HSPH1, Heat shock protein 105 kDa, Bos taurus

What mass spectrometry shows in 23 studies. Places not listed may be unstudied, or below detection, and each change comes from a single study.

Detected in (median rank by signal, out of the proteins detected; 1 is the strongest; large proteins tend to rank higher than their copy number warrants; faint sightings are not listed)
* cerebral cortex [#76 of 1200 (1 study)]
* 8-12 cell embryo [#110 of 1600 (1 study)]
* arcuate nucleus [#190 of 4300 (1 study)]
* 4-6 cell embryo [#120 of 1600 (1 study)]
* MDBK cells (Bos taurus with Caprine alphaherpesvirus 1) [#180 of 3100 (1 study)]
* MDBK cells [#180 of 3100 (1 study)]
* embryo [#200 of 1700 (1 study)]
* rumen epithelium [#260 of 3000 (1 study)]
* oocytes [#140 of 700 (2 studies, 68 to 220)]
* myoblasts [#570 of 4800 (1 study)]
* blastocyst [#380 of 2200 (2 studies, 280 to 490)]
* corpus luteum [#590 of 1700 (1 study)]
* rumen wall [#360 of 560 (1 study)]
* testis [#1000 of 4400 (1 study)]
* anterior pituitary [#1000 of 3800 (1 study)]
* granulosa cells [#1100 of 4100 (1 study)]
* peripheral blood lymphocytes [#860 of 1900 (1 study)]
* cumulus cells [#960 of 2100 (1 study)]
* submandibular gland [#1300 of 3100 (1 study)]
* kidney [#1900 of 5200 (1 study)]
* sperm [#1600 of 2500 (1 study)]
* soft palate epithelial cells (Bos taurus with Foot-and-mouth disease virus) [#1600 of 2400 (1 study)]

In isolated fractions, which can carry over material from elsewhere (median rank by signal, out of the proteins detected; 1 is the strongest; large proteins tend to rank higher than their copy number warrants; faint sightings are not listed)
* BL20 cells, extracellular vesicles (Bos taurus with Theileria annulata) [#100 of 810 (1 study)]

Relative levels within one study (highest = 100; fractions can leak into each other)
* oviduct decellularized extracellular matrix 100, endometrium decellularized extracellular matrix 35

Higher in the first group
* corpus luteum of German Fleckvieh dairy cows; estrous cycle day >18 vs day 13-17 (regression): 2.6x (n=8)
* peripheral blood lymphocytes of cows whose calves had bovine neonatal pancytopenia (immune deviant phenotype); pokeweed mitogen (48 h) vs unstimulated, in BNP immune deviant cows: 2.2x (n=2)

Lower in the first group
* primary bovine myoblast lines derived from skeletal muscle and expanded in culture; conventional differentiation medium vs undifferentiated myoblasts in myoblast medium: 1.8x (n=2)

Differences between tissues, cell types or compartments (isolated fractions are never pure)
* Bos taurus decellularized extracellular matrix; endometrium vs oviduct: 2.2x lower (n=10)